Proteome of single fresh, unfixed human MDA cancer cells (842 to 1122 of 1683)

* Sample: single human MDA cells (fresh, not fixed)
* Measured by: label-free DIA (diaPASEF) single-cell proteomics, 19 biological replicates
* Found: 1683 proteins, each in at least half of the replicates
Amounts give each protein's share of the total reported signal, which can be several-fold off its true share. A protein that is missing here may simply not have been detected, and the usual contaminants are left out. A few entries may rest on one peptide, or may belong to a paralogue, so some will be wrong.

Rank	Symbol	Description	Share (%)
842	STXBP1	Syntaxin-binding protein 1	0.028
843	NSFL1C	NSFL1 cofactor p47	0.028
844	KLC2	Kinesin light chain 2	0.028
845	PPAT	Amidophosphoribosyltransferase	0.028
846	GGCT	Gamma-glutamylcyclotransferase	0.028
847	DTD1	D-aminoacyl-tRNA deacylase 1	0.027
848	TMPO	Lamina-associated polypeptide 2, isoforms beta/gamma	0.027
849	MATR3	Matrin-3	0.027
850	PGK2	Phosphoglycerate kinase 2	0.027
851	SF3A1	Splicing factor 3A subunit 1	0.027
852	CNDP2	Cytosolic non-specific dipeptidase	0.027
853	LAMP1	Lysosome-associated membrane glycoprotein 1	0.027
854	IDH3A	Isocitrate dehydrogenase [NAD] subunit alpha, mitochondrial	0.027
855	TMEM33	Transmembrane protein 33	0.027
856	UBQLN1	Ubiquilin-1	0.027
857	IDE	Insulin-degrading enzyme	0.027
858	PSMB5	Proteasome subunit beta type-5	0.027
859	SYPL1	Synaptophysin-like protein 1	0.027
860	PNN	Pinin	0.027
861	A2ML1	Alpha-2-macroglobulin-like protein 1	0.027
862	PFDN6	Prefoldin subunit 6	0.027
863	MTREX	Exosome RNA helicase MTR4	0.027
864	EIF4G2	Eukaryotic translation initiation factor 4 gamma 2	0.027
865	NPM3	Nucleoplasmin-3	0.027
866	VDAC3	Non-selective voltage-gated ion channel VDAC3	0.027
867	TOMM34	Mitochondrial import receptor subunit TOM34	0.027
868	PSMC4	26S proteasome regulatory subunit 6B	0.027
869	PAFAH1B1	Platelet-activating factor acetylhydrolase IB subunit beta	0.027
870	CHMP4C	Charged multivesicular body protein 4c	0.027
871	VARS1	Valine--tRNA ligase	0.027
872	QARS1	Glutamine--tRNA ligase	0.026
873	GTF2F2	General transcription factor IIF subunit 2	0.026
874	DCXR	L-xylulose reductase	0.026
875	DCTN3	Dynactin subunit 3	0.026
876	DCUN1D5	DCN1-like protein 5	0.026
877	CAPN1	Calpain-1 catalytic subunit	0.026
878	PSMD7	26S proteasome non-ATPase regulatory subunit 7	0.026
879	DYNC1I2	Cytoplasmic dynein 1 intermediate chain 2	0.026
880	BLVRA	Biliverdin reductase A	0.026
881	RAMAC	RNA guanine-N7 methyltransferase activating subunit	0.026
882	IPO5	Importin-5	0.026
883	ECPAS	Proteasome adapter and scaffold protein ECM29	0.026
884	GANAB	Neutral alpha-glucosidase AB	0.026
885	RRM1	Ribonucleoside-diphosphate reductase large subunit	0.026
886	PBK	Lymphokine-activated killer T-cell-originated protein kinase	0.026
887	CRABP2	Cellular retinoic acid-binding protein 2	0.026
888	ARF4	ADP-ribosylation factor 4	0.026
889	XRN2	5'-3' exoribonuclease 2	0.026
890	CTPS2	CTP synthase 2	0.026
891	PLCB3	1-phosphatidylinositol 4,5-bisphosphate phosphodiesterase beta-3	0.026
892	GGH	Gamma-glutamyl hydrolase	0.026
893	CPA4	Carboxypeptidase A4	0.026
894	EPB41L2	Band 4.1-like protein 2	0.026
895	UPF1	Regulator of nonsense transcripts 1	0.026
896	CRKL	Crk-like protein	0.025
897	TPM4	Tropomyosin alpha-4 chain	0.025
898	NASP	Nuclear autoantigenic sperm protein	0.025
899	SRP14	Signal recognition particle 14 kDa protein	0.025
900	GEMIN5	Gem-associated protein 5	0.025
901	EML4	Echinoderm microtubule-associated protein-like 4	0.025
902	PFAS	Phosphoribosylformylglycinamidine synthase	0.025
903	MAP4	Microtubule-associated protein 4	0.025
904	MIX23	Protein MIX23	0.025
905	RPL18A	Large ribosomal subunit protein eL20	0.025
906	UBL4A	Ubiquitin-like protein 4A	0.025
907	RPA1	Replication protein A 70 kDa DNA-binding subunit	0.025
908	BAG2	BAG family molecular chaperone regulator 2	0.025
909	ATP5PO	ATP synthase peripheral stalk subunit OSCP, mitochondrial	0.025
910	UGP2	UTP--glucose-1-phosphate uridylyltransferase	0.025
911	SRRM2	Serine/arginine repetitive matrix protein 2	0.025
912	TPD52	Tumor protein D52	0.025
913	SNU13	NHP2-like protein 1	0.025
914	XPNPEP3	Xaa-Pro aminopeptidase 3	0.025
915	VTA1	Vacuolar protein sorting-associated protein VTA1 homolog	0.025
916	RHEB	GTP-binding protein Rheb	0.025
917	GET3	ATPase GET3	0.025
918	EIF3G	Eukaryotic translation initiation factor 3 subunit G	0.025
919	ADAR	Double-stranded RNA-specific adenosine deaminase	0.025
920	TSFM	Elongation factor Ts, mitochondrial	0.025
921	CALR	Calreticulin	0.025
922	TLN1	Talin-1	0.025
923	CSDE1	Cold shock domain-containing protein E1	0.025
924	PCBD1	Pterin-4-alpha-carbinolamine dehydratase	0.025
925	DDX23	Probable ATP-dependent RNA helicase DDX23	0.025
926	WDR5	WD repeat-containing protein 5	0.025
927	MAPK8	Mitogen-activated protein kinase 8	0.025
928	DNAJC2	DnaJ homolog subfamily C member 2	0.025
929	LAP3	Cytosol aminopeptidase	0.024
930	LASP1	LIM and SH3 domain protein 1	0.024
931	IGF2BP2	Insulin-like growth factor 2 mRNA-binding protein 2	0.024
932	PPIH	Peptidyl-prolyl cis-trans isomerase H	0.024
933	CSTB	Cystatin-B	0.024
934	GRWD1	Glutamate-rich WD repeat-containing protein 1	0.024
935	NOP56	Nucleolar protein 56	0.024
936	ACAT2	Acetyl-CoA acetyltransferase, cytosolic	0.024
937	LMNB1	Lamin-B1	0.024
938	DNAJA1	DnaJ homolog subfamily A member 1	0.024
939	FARSA	Phenylalanine--tRNA ligase alpha subunit	0.024
940	CAD	Multifunctional protein CAD	0.024
941	NUDT21	Cleavage and polyadenylation specificity factor subunit 5	0.024
942	SLC1A5	Neutral amino acid transporter B(0)	0.024
943	TXLNG	Gamma-taxilin	0.024
944	PSMA2	Proteasome subunit alpha type-2	0.024
945	SRP68	Signal recognition particle subunit SRP68	0.024
946	THUMPD1	THUMP domain-containing protein 1	0.024
947	IMMT	MICOS complex subunit MIC60	0.024
948	RPS6KA1	Ribosomal protein S6 kinase alpha-1	0.024
949	MAP2K1	Dual specificity mitogen-activated protein kinase kinase 1	0.024
950	LMNA	Prelamin-A/C	0.024
951	TRAPPC3	Trafficking protein particle complex subunit 3	0.024
952	YBX3	Y-box-binding protein 3	0.024
953	ATP6V1G1	V-type proton ATPase subunit G 1	0.024
954	CAPN2	Calpain-2 catalytic subunit	0.024
955	POLR1C	DNA-directed RNA polymerases I and III subunit RPAC1	0.024
956	NIPSNAP1	Protein NipSnap homolog 1	0.024
957	BAG6	Large proline-rich protein BAG6	0.023
958	SMC1A	Structural maintenance of chromosomes protein 1A	0.023
959	GYS1	Glycogen [starch] synthase, muscle	0.023
960	DCTN2	Dynactin subunit 2	0.023
961	HNRNPUL1	Heterogeneous nuclear ribonucleoprotein U-like protein 1	0.023
962	C8orf82	UPF0598 protein C8orf82	0.023
963	PHETA1	Sesquipedalian-1	0.023
964	RFC4	Replication factor C subunit 4	0.023
965	HDGFL2	Hepatoma-derived growth factor-related protein 2	0.023
966	YWHAH	14-3-3 protein eta	0.023
967	PMM2	Phosphomannomutase 2	0.023
968	CLUH	Clustered mitochondria protein homolog	0.023
969	G3BP1	Ras GTPase-activating protein-binding protein 1	0.023
970	GTF2E2	Transcription initiation factor IIE subunit beta	0.023
971	EXOSC3	Exosome complex component RRP40	0.023
972	TWF2	Twinfilin-2	0.023
973	RBM3	RNA-binding protein 3	0.023
974	RPL26	Large ribosomal subunit protein uL24	0.023
975	STOML2	Stomatin-like protein 2, mitochondrial	0.023
976	ARL1	ADP-ribosylation factor-like protein 1	0.023
977	MTDH	Protein LYRIC	0.023
978	SNRNP200	U5 small nuclear ribonucleoprotein 200 kDa helicase	0.023
979	VPS35	Vacuolar protein sorting-associated protein 35	0.023
980	OAT	Ornithine aminotransferase, mitochondrial	0.023
981	DBR1	Lariat debranching enzyme	0.023
982	ALDH9A1	4-trimethylaminobutyraldehyde dehydrogenase	0.023
983	PITPNB	Phosphatidylinositol transfer protein beta isoform	0.023
984	CAPG	Macrophage-capping protein	0.023
985	NPEPPS	Puromycin-sensitive aminopeptidase	0.023
986	TUBAL3	Tubulin alpha chain-like 3	0.023
987	G3BP2	Ras GTPase-activating protein-binding protein 2	0.023
988	HAL	Histidine ammonia-lyase	0.023
989	GFPT1	Glutamine--fructose-6-phosphate aminotransferase [isomerizing] 1	0.023
990	ACTR1A	Alpha-centractin	0.023
991	YWHAQ	14-3-3 protein theta	0.022
992	NTMT1	N-terminal Xaa-Pro-Lys N-methyltransferase 1	0.022
993	GTF2A1	Transcription initiation factor IIA subunit 1	0.022
994	SDCCAG8	Serologically defined colon cancer antigen 8	0.022
995	PSMA3	Proteasome subunit alpha type-3	0.022
996	TIAL1	Nucleolysin TIAR	0.022
997	TUBG1	Tubulin gamma-1 chain	0.022
998	OPA1	Dynamin-like GTPase OPA1, mitochondrial	0.022
999	UROD	Uroporphyrinogen decarboxylase	0.022
1000	IPO4	Importin-4	0.022
1001	PIN1	Peptidyl-prolyl cis-trans isomerase NIMA-interacting 1	0.022
1002	ACADVL	Very long-chain specific acyl-CoA dehydrogenase, mitochondrial	0.022
1003	TRIP6	Thyroid receptor-interacting protein 6	0.022
1004	PSMB7	Proteasome subunit beta type-7	0.022
1005	PSME2	Proteasome activator complex subunit 2	0.022
1006	LETM1	Mitochondrial proton/calcium exchanger protein	0.022
1007	CHD4	Chromodomain-helicase-DNA-binding protein 4	0.022
1008	CAPNS1	Calpain small subunit 1	0.022
1009	STK26	Serine/threonine-protein kinase 26	0.022
1010	PALS2	Protein PALS2	0.022
1011	LUC7L2	Putative RNA-binding protein Luc7-like 2	0.022
1012	ETFA	Electron transfer flavoprotein subunit alpha, mitochondrial	0.022
1013	PTGES2	Prostaglandin E synthase 2	0.022
1014	ACAA2	3-ketoacyl-CoA thiolase, mitochondrial	0.022
1015	SPTAN1	Spectrin alpha chain, non-erythrocytic 1	0.022
1016	YTHDF2	YTH domain-containing family protein 2	0.022
1017	IWS1	Protein IWS1 homolog	0.022
1018	SRSF11	Serine/arginine-rich splicing factor 11	0.022
1019	BLVRB	Flavin reductase (NADPH)	0.022
1020	MKI67	Proliferation marker protein Ki-67	0.022
1021	GAPVD1	GTPase-activating protein and VPS9 domain-containing protein 1	0.022
1022	UBXN7	UBX domain-containing protein 7	0.022
1023	PDCD5	Programmed cell death protein 5	0.022
1024	COX5A	Cytochrome c oxidase subunit 5A, mitochondrial	0.022
1025	GLOD4	Glyoxalase domain-containing protein 4	0.021
1026	EPHA2	Ephrin type-A receptor 2	0.021
1027	ATP6V1B2	V-type proton ATPase subunit B, brain isoform	0.021
1028	RALY	RNA-binding protein Raly	0.021
1029	PTPA	Serine/threonine-protein phosphatase 2A activator	0.021
1030	SNX1	Sorting nexin-1	0.021
1031	UMPS	Uridine 5'-monophosphate synthase	0.021
1032	HGH1	Protein HGH1 homolog	0.021
1033	SMARCA5	SWI/SNF-related matrix-associated actin-dependent regulator of chromatin subfamily A member 5	0.021
1034	TFRC	Transferrin receptor protein 1	0.021
1035	EXOSC6	Exosome complex component MTR3	0.021
1036	NCBP2	Nuclear cap-binding protein subunit 2	0.021
1037	HPRT1	Hypoxanthine-guanine phosphoribosyltransferase	0.021
1038	CLINT1	Clathrin interactor 1	0.021
1039	TRMT6	tRNA (adenine(58)-N(1))-methyltransferase non-catalytic subunit TRM6	0.021
1040	CARHSP1	Calcium-regulated heat-stable protein 1	0.021
1041	HLA-A	HLA class I histocompatibility antigen, A alpha chain	0.021
1042	AQR	RNA helicase aquarius	0.021
1043	RALA	Ras-related protein Ral-A	0.021
1044	CAPRIN1	Caprin-1	0.021
1045	CCAR2	Cell cycle and apoptosis regulator protein 2	0.021
1046	EIF2A	Eukaryotic translation initiation factor 2A	0.021
1047	EHD4	EH domain-containing protein 4	0.021
1048	AKAP6	A-kinase anchor protein 6	0.021
1049	COPS2	COP9 signalosome complex subunit 2	0.021
1050	IDH3B	Isocitrate dehydrogenase [NAD] subunit beta, mitochondrial	0.021
1051	DYNLRB1	Dynein light chain roadblock-type 1	0.021
1052	TMEM109	Voltage-gated monoatomic cation channel TMEM109	0.021
1053	RANBP3	Ran-binding protein 3	0.021
1054	HSD17B12	Very-long-chain 3-oxoacyl-CoA reductase	0.021
1055	CD2BP2	CD2 antigen cytoplasmic tail-binding protein 2	0.021
1056	CHCHD2P9/CHCHD2	Putative coiled-coil-helix-coiled-coil-helix domain-containing protein CHCHD2P9, mitochondrial	0.021
1057	PCK2	Phosphoenolpyruvate carboxykinase [GTP], mitochondrial	0.021
1058	DHFR	Dihydrofolate reductase	0.021
1059	RPLP1	Large ribosomal subunit protein P1	0.021
1060	GRHPR	Glyoxylate reductase/hydroxypyruvate reductase	0.021
1061	IDH1	Isocitrate dehydrogenase [NADP] cytoplasmic	0.021
1062	HYPK	Huntingtin-interacting protein K	0.021
1063	ENSA	Alpha-endosulfine	0.02
1064	ATAD3A	ATPase family AAA domain-containing protein 3A	0.02
1065	TRMT10C	tRNA methyltransferase 10 homolog C	0.02
1066	COPA	Coatomer subunit alpha	0.02
1067	ANXA6	Annexin A6	0.02
1068	PMPCA	Mitochondrial-processing peptidase subunit alpha	0.02
1069	LARP1	La-related protein 1	0.02
1070	MAD2L1	Mitotic spindle assembly checkpoint protein MAD2A	0.02
1071	STAU1	Double-stranded RNA-binding protein Staufen homolog 1	0.02
1072	SEC23A	Protein transport protein Sec23A	0.02
1073	CYB5R3	NADH-cytochrome b5 reductase 3	0.02
1074	RAB8A	Ras-related protein Rab-8A	0.02
1075	ADSS2	Adenylosuccinate synthetase isozyme 2	0.02
1076	U2AF2	Splicing factor U2AF 65 kDa subunit	0.02
1077	CARM1	Histone-arginine methyltransferase CARM1	0.02
1078	DYNC1LI1	Cytoplasmic dynein 1 light intermediate chain 1	0.02
1079	MARS1	Methionine--tRNA ligase, cytoplasmic	0.02
1080	DYNC1LI2	Cytoplasmic dynein 1 light intermediate chain 2	0.02
1081	CAPZA2	F-actin-capping protein subunit alpha-2	0.02
1082	TRNT1	CCA tRNA nucleotidyltransferase 1, mitochondrial	0.02
1083	NOLC1	Nucleolar and coiled-body phosphoprotein 1	0.02
1084	UCHL3	Ubiquitin carboxyl-terminal hydrolase isozyme L3	0.02
1085	SERPINE1	Plasminogen activator inhibitor 1	0.02
1086	METAP1	Methionine aminopeptidase 1	0.02
1087	CSTF2	Cleavage stimulation factor subunit 2	0.02
1088	TWF1	Twinfilin-1	0.02
1089	BCL10	B-cell lymphoma/leukemia 10	0.02
1090	ITGAE	Integrin alpha-E	0.02
1091	COX6C	Cytochrome c oxidase subunit 6C	0.02
1092	PPP1CC	Serine/threonine-protein phosphatase PP1-gamma catalytic subunit	0.02
1093	RPIA	Ribose-5-phosphate isomerase	0.02
1094	SEPTIN7	Septin-7	0.02
1095	ME2	NAD-dependent malic enzyme, mitochondrial	0.02
1096	POP1	Ribonucleases P/MRP protein subunit POP1	0.02
1097	COPB1	Coatomer subunit beta	0.02
1098	PUS7	Pseudouridylate synthase 7 homolog	0.019
1099	ATP2A2	Sarcoplasmic/endoplasmic reticulum calcium ATPase 2	0.019
1100	AP2B1	AP-2 complex subunit beta	0.019
1101	SEC23B	Protein transport protein Sec23B	0.019
1102	RHOC	Rho-related GTP-binding protein RhoC	0.019
1103	ANXA11	Annexin A11	0.019
1104	ELOB	Elongin-B	0.019
1105	UBA6	Ubiquitin-like modifier-activating enzyme 6	0.019
1106	TFAM	Transcription factor A, mitochondrial	0.019
1107	MUC5B	Mucin-5B	0.019
1108	EBNA1BP2	Probable rRNA-processing protein EBP2	0.019
1109	TPM2	Tropomyosin beta chain	0.019
1110	NUDT5	ADP-sugar pyrophosphatase	0.019
1111	GNAS	Guanine nucleotide-binding protein G(s) subunit alpha isoforms short	0.019
1112	RECQL	ATP-dependent DNA helicase Q1	0.019
1113	MTHFD1L	Monofunctional C1-tetrahydrofolate synthase, mitochondrial	0.019
1114	CHMP1A	Charged multivesicular body protein 1a	0.019
1115	XPO1	Exportin-1	0.019
1116	DNAJC9	DnaJ homolog subfamily C member 9	0.019
1117	PFDN5	Prefoldin subunit 5	0.019
1118	BACC1	BPTF-associated chromatin complex component 1	0.019
1119	SRSF10	Serine/arginine-rich splicing factor 10	0.019
1120	VCL	Vinculin	0.019
1121	SLC4A1AP	Kanadaptin	0.019
1122	NEDD8	Ubiquitin-like protein NEDD8	0.019